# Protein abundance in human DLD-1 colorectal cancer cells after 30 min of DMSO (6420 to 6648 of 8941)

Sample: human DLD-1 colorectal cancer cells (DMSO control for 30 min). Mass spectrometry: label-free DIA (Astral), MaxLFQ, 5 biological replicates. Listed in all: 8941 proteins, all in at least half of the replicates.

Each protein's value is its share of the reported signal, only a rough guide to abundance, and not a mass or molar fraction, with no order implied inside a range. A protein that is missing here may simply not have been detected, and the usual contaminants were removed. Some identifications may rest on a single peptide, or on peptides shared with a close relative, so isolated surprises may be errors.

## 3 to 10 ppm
Gene name	Accession	Protein name
ABITRAM	Q9NX38	Protein Abitram
ADAP1	O75689	Arf-GAP with dual PH domain-containing protein 1
ADAT3	Q96EY9	Probable inactive tRNA-specific adenosine deaminase-like protein 3
ALAS1	P13196	5-aminolevulinate synthase, non-specific, mitochondrial
ALG3	Q92685	Dol-P-Man:Man(5)GlcNAc(2)-PP-Dol alpha-1,3-mannosyltransferase
AMY1B/AMY1C/AMY1A/…	P0DTE7	Alpha-amylase 1B
AP1S2	P56377	AP-1 complex subunit sigma-2
ARHGEF35	A5YM69	Rho guanine nucleotide exchange factor 35
ARHGEF40	Q8TER5	Rho guanine nucleotide exchange factor 40
ARL15	Q9NXU5	ADP-ribosylation factor-like protein 15
ATG9A	Q7Z3C6	Autophagy-related protein 9A
ATN1	P54259	Atrophin-1
ATRN	O75882	Attractin
BCAR3	O75815	Breast cancer anti-estrogen resistance protein 3
BCL9	O00512	B-cell CLL/lymphoma 9 protein
BICRA	Q9NZM4	BRD4-interacting chromatin-remodeling complex-associated protein
BRPF3	Q9ULD4	Bromodomain and PHD finger-containing protein 3
C3orf33	Q6P1S2	Protein C3orf33
CABLES1	Q8TDN4	CDK5 and ABL1 enzyme substrate 1
CCDC138	Q96M89	Coiled-coil domain-containing protein 138
CCDC91	Q7Z6B0	Coiled-coil domain-containing protein 91
CCM2	Q9BSQ5	Cerebral cavernous malformations 2 protein
CCSAP	Q6IQ19	Centriole, cilia and spindle-associated protein
CD74	P04233	HLA class II histocompatibility antigen gamma chain
CDC25C	P30307	M-phase inducer phosphatase 3
CDC42EP4	Q9H3Q1	Cdc42 effector protein 4
CDC7	O00311	Cell division cycle 7-related protein kinase
CEP192	Q8TEP8	Centrosomal protein of 192 kDa
CEP350	Q5VT06	Centrosome-associated protein 350
CHIC2	Q9UKJ5	Cysteine-rich hydrophobic domain-containing protein 2
CHN1	P15882	N-chimaerin
CHTF8	P0CG13	Chromosome transmission fidelity protein 8 homolog
CISD3	P0C7P0	CDGSH iron-sulfur domain-containing protein 3, mitochondrial
CLEC3B	P05452	Tetranectin
CLMN	Q96JQ2	Calmin
COL3A1	P02461	Collagen alpha-1(III) chain
COMP	P49747	Cartilage oligomeric matrix protein
COPRS	Q9NQ92	Coordinator of PRMT5 and differentiation stimulator
COX18	Q8N8Q8	Cytochrome c oxidase assembly protein COX18, mitochondrial
COX7B	P24311	Cytochrome c oxidase subunit 7B, mitochondrial
CREB3L2	Q70SY1	Cyclic AMP-responsive element-binding protein 3-like protein 2
CRTC1	Q6UUV9	CREB-regulated transcription coactivator 1
CTC1	Q2NKJ3	CST complex subunit CTC1
CUL7	Q14999	Cullin-7
CYB5R4	Q7L1T6	Cytochrome b5 reductase 4
CYBA	P13498	Cytochrome b-245 light chain
CYHR1	Q6ZMK1	Cysteine and histidine-rich protein 1
DCBLD2	Q96PD2	Discoidin, CUB and LCCL domain-containing protein 2
DHX34	Q14147	Probable ATP-dependent RNA helicase DHX34
DNAJC6	O75061	Auxilin
DOK1	Q99704	Docking protein 1
DTX2	Q86UW9	Probable E3 ubiquitin-protein ligase DTX2
DUSP14	O95147	Dual specificity protein phosphatase 14
DYNC2I2	Q96EX3	Cytoplasmic dynein 2 intermediate chain 2
EBAG9	O00559	Receptor-binding cancer antigen expressed on SiSo cells
EEF1AKMT1	Q8WVE0	EEF1A lysine methyltransferase 1
EFR3A	Q14156	Protein EFR3 homolog A
EHBP1L1	Q8N3D4	EH domain-binding protein 1-like protein 1
ELF2	Q15723	ETS-related transcription factor Elf-2
EMSY	Q7Z589	BRCA2-interacting transcriptional repressor EMSY
EPC2	Q52LR7	Enhancer of polycomb homolog 2
EPHA1	P21709	Ephrin type-A receptor 1
EPHB3	P54753	Ephrin type-B receptor 3
EPN3	Q9H201	Epsin-3
ERN1	O75460	Serine/threonine-protein kinase/endoribonuclease IRE1
EVI5L	Q96CN4	EVI5-like protein
FAM241A	Q8N8J7	Uncharacterized protein FAM241A
FASTKD3	Q14CZ7	FAST kinase domain-containing protein 3, mitochondrial
FBP1	P09467	Fructose-1,6-bisphosphatase 1
FBXL6	Q8N531	F-box/LRR-repeat protein 6
FCSK	Q8N0W3	L-fucose kinase
FEM1B	Q9UK73	Protein fem-1 homolog B
FHIP1B	Q8N612	FHF complex subunit HOOK-interacting protein 1B
FIRRM	Q9NSG2	FIGNL1-interacting regulator of recombination and mitosis
FKBP10	Q96AY3	Peptidyl-prolyl cis-trans isomerase FKBP10
FKBPL	Q9UIM3	FK506-binding protein-like
FLCN	Q8NFG4	Folliculin
GALNT12	Q8IXK2	Polypeptide N-acetylgalactosaminyltransferase 12
GALNT5	Q7Z7M9	Polypeptide N-acetylgalactosaminyltransferase 5
GGACT	Q9BVM4	Gamma-glutamylaminecyclotransferase
GID4	Q8IVV7	Glucose-induced degradation protein 4 homolog
GLS2	Q9UI32	Glutaminase liver isoform, mitochondrial
GPATCH1	Q9BRR8	G patch domain-containing protein 1
GPSM2	P81274	G-protein-signaling modulator 2
H1-4	P10412	Histone H1.4
HDAC8	Q9BY41	Histone deacetylase 8
HELZ2	Q9BYK8	3'-5' exoribonuclease HELZ2
HOXA13	P31271	Homeobox protein Hox-A13
HPS3	Q969F9	BLOC-2 complex member HPS3
HSD3B7	Q9H2F3	3 beta-hydroxysteroid dehydrogenase type 7
ICAM2	P13598	Intercellular adhesion molecule 2
INSR	P06213	Insulin receptor
IRF5	Q13568	Interferon regulatory factor 5
IRS2	Q9Y4H2	Insulin receptor substrate 2
ITFG2	Q969R8	KICSTOR complex protein ITFG2
ITPKC	Q96DU7	Inositol-trisphosphate 3-kinase C
KANK2	Q63ZY3	KN motif and ankyrin repeat domain-containing protein 2
KAT5	Q92993	Histone acetyltransferase KAT5
KBTBD7	Q8WVZ9	Kelch repeat and BTB domain-containing protein 7
KCTD18	Q6PI47	BTB/POZ domain-containing protein KCTD18
KCTD3	Q9Y597	BTB/POZ domain-containing protein KCTD3
KDM1B	Q8NB78	Lysine-specific histone demethylase 2
KDM5C	P41229	Lysine-specific demethylase 5C
KIAA1191	Q96A73	Putative monooxygenase p33MONOX
KIF13B	Q9NQT8	Kinesin-like protein KIF13B
KLF5	Q13887	Krueppel-like factor 5
KMT2A	Q03164	Histone-lysine N-methyltransferase 2A
LAMP3	Q9UQV4	Lysosome-associated membrane glycoprotein 3
LIAS	O43766	Lipoyl synthase, mitochondrial
LIN37	Q96GY3	Protein lin-37 homolog
LMBR1	Q8WVP7	Limb region 1 protein homolog
LPCAT4	Q643R3	Lysophospholipid acyltransferase LPCAT4
LRP1	Q07954	Prolow-density lipoprotein receptor-related protein 1
LRRC8E	Q6NSJ5	Volume-regulated anion channel subunit LRRC8E
MAB21L4	Q08AI8	Protein mab-21-like 4
MAP3K2	Q9Y2U5	Mitogen-activated protein kinase kinase kinase 2
MAP4K3	Q8IVH8	Mitogen-activated protein kinase kinase kinase kinase 3
MARF1	Q9Y4F3	Meiosis regulator and mRNA stability factor 1
MB	P02144	Myoglobin
MBIP	Q9NS73	MAP3K12-binding inhibitory protein 1
MBNL2	Q5VZF2	Muscleblind-like protein 2
MCUR1	Q96AQ8	Mitochondrial calcium uniporter regulator 1
MEX3C	Q5U5Q3	RNA-binding E3 ubiquitin-protein ligase MEX3C
MEX3D	Q86XN8	RNA-binding protein MEX3D
MLLT10	P55197	Protein AF-10
MLLT11	Q13015	Protein AF1q
MNT	Q99583	Max-binding protein MNT
MTUS1	Q9ULD2	Microtubule-associated tumor suppressor 1
NAA80	Q93015	N-alpha-acetyltransferase 80
NHSL1	Q5SYE7	NHS-like protein 1
NKAPD1	Q6ZUT1	Uncharacterized protein NKAPD1
ORC1	Q13415	Origin recognition complex subunit 1
ORC5	O43913	Origin recognition complex subunit 5
PABIR1	Q96E09	PPP2R1A-PPP2R2A-interacting phosphatase regulator 1
PACC1	Q9H813	Proton-activated chloride channel
PAFAH2	Q99487	Platelet-activating factor acetylhydrolase 2, cytoplasmic
PAM	P19021	Peptidyl-glycine alpha-amidating monooxygenase
PANK3	Q9H999	Pantothenate kinase 3
PAQR4	Q8N4S7	Progestin and adipoQ receptor family member 4
PEDS1	A5PLL7	Plasmanylethanolamine desaturase 1
PELI1	Q96FA3	E3 ubiquitin-protein ligase pellino homolog 1
PET117	Q6UWS5	Protein PET117 homolog, mitochondrial
PGM2L1	Q6PCE3	Glucose 1,6-bisphosphate synthase
PIGG	Q5H8A4	GPI ethanolamine phosphate transferase 2, catalytic subunit
PIKFYVE	Q9Y2I7	1-phosphatidylinositol 3-phosphate 5-kinase
PLCB4	Q15147	1-phosphatidylinositol 4,5-bisphosphate phosphodiesterase beta-4
PLEKHB2	Q96CS7	Pleckstrin homology domain-containing family B member 2
PLEKHM2	Q8IWE5	Pleckstrin homology domain-containing family M member 2
PNPLA4	P41247	Patatin-like phospholipase domain-containing protein 4
PODXL2	Q9NZ53	Podocalyxin-like protein 2
PRR12	Q9ULL5	Proline-rich protein 12
PRR5	P85299	Proline-rich protein 5
PSMC3IP	Q9P2W1	Homologous-pairing protein 2 homolog
PTOV1	Q86YD1	Prostate tumor-overexpressed gene 1 protein
PXMP2	Q9NR77	Peroxisomal membrane protein 2
RAB24	Q969Q5	Ras-related protein Rab-24
RAB5IF	Q9BUV8	GEL complex subunit OPTI
RAD54L2	Q9Y4B4	Helicase ARIP4
RALGAPA1	Q6GYQ0	Ral GTPase-activating protein subunit alpha-1
RBL1	P28749	Retinoblastoma-like protein 1
RBMS3	Q6XE24	RNA-binding motif, single-stranded-interacting protein 3
RC3H1	Q5TC82	Roquin-1
RFX5	P48382	DNA-binding protein RFX5
RFXANK	O14593	DNA-binding protein RFXANK
RGPD5	Q99666	RANBP2-like and GRIP domain-containing protein 5/6
RMI1	Q9H9A7	RecQ-mediated genome instability protein 1
RNF138	Q8WVD3	E3 ubiquitin-protein ligase RNF138
SENP6	Q9GZR1	Sentrin-specific protease 6
SEPTIN5	Q99719	Septin-5
SHKBP1	Q8TBC3	SH3KBP1-binding protein 1
SIK3	Q9Y2K2	Serine/threonine-protein kinase SIK3
SKP2	Q13309	S-phase kinase-associated protein 2
SLC22A5	O76082	Organic cation/carnitine transporter 2
SLC43A1	O75387	Large neutral amino acids transporter small subunit 3
SLMAP	Q14BN4	Sarcolemmal membrane-associated protein
SMAGP	Q0VAQ4	Small cell adhesion glycoprotein
SMIM13	P0DJ93	Small integral membrane protein 13
SMIM26	A0A096LP01	Small integral membrane protein 26
SNX11	Q9Y5W9	Sorting nexin-11
SNX25	Q9H3E2	Sorting nexin-25
SPDL1	Q96EA4	Protein Spindly
SPG11	Q96JI7	Spatacsin
SPICE1	Q8N0Z3	Spindle and centriole-associated protein 1
SPINDOC	Q9BUA3	Spindlin interactor and repressor of chromatin-binding protein
SPPL2B	Q8TCT7	Signal peptide peptidase-like 2B
SPTB	P11277	Spectrin beta chain, erythrocytic
SSH2	Q76I76	Protein phosphatase Slingshot homolog 2
SSX2IP	Q9Y2D8	Afadin- and alpha-actinin-binding protein
STOM	P27105	Stomatin
SULT1C2	O00338	Sulfotransferase 1C2
SUV39H2	Q9H5I1	Histone-lysine N-methyltransferase SUV39H2
SYNJ1	O43426	Synaptojanin-1
TAB2	Q9NYJ8	TGF-beta-activated kinase 1 and MAP3K7-binding protein 2
TCP11L1	Q9NUJ3	T-complex protein 11-like protein 1
TEX2	Q8IWB9	Testis-expressed protein 2
THUMPD2	Q9BTF0	U6 snRNA (guanine-N(2))-methyltransferase THUMPD2
TIFA	Q96CG3	TRAF-interacting protein with FHA domain-containing protein A
TLK1	Q9UKI8	Serine/threonine-protein kinase tousled-like 1
TMCO4	Q5TGY1	Transmembrane and coiled-coil domain-containing protein 4
TMEM126B	Q8IUX1	Complex I assembly factor TMEM126B, mitochondrial
TMEM177	Q53S58	Transmembrane protein 177
TMEM30B	Q3MIR4	Cell cycle control protein 50B
TMEM63B	Q5T3F8	Mechanosensitive cation channel TMEM63B
TMEM9B	Q9NQ34	Transmembrane protein 9B
TOR4A	Q9NXH8	Torsin-4A
TRAF5	O00463	TNF receptor-associated factor 5
TSPAN15	O95858	Tetraspanin-15
TSPAN9	O75954	Tetraspanin-9
TTC7A	Q9ULT0	Tetratricopeptide repeat protein 7A
TUBGCP5	Q96RT8	Gamma-tubulin complex component 5
UBASH3B	Q8TF42	Ubiquitin-associated and SH3 domain-containing protein B
UBTD1	Q9HAC8	Ubiquitin domain-containing protein 1
UHRF2	Q96PU4	E3 ubiquitin-protein ligase UHRF2
UMAD1	C9J7I0	UBAP1-MVB12-associated (UMA)-domain containing protein 1
UVRAG	Q9P2Y5	UV radiation resistance-associated gene protein
VASN	Q6EMK4	Vasorin
VPS8	Q8N3P4	Vacuolar protein sorting-associated protein 8 homolog
WDR24	Q96S15	GATOR2 complex protein WDR24
WWC3	Q9ULE0	Protein WWC3
XYLT2	Q9H1B5	Xylosyltransferase 2
ZBTB1	Q9Y2K1	Zinc finger and BTB domain-containing protein 1
ZBTB9	Q96C00	Zinc finger and BTB domain-containing protein 9
ZDHHC13	Q8IUH4	Palmitoyltransferase ZDHHC13
ZMYM1	Q5SVZ6	Zinc finger MYM-type protein 1
ZNF48	Q96MX3	Zinc finger protein 48
ZNF689	Q96CS4	Zinc finger protein 689
ZNF777	Q9ULD5	Zinc finger protein 777
ZNRF2	Q8NHG8	E3 ubiquitin-protein ligase ZNRF2
ZSCAN29	Q8IWY8	Zinc finger and SCAN domain-containing protein 29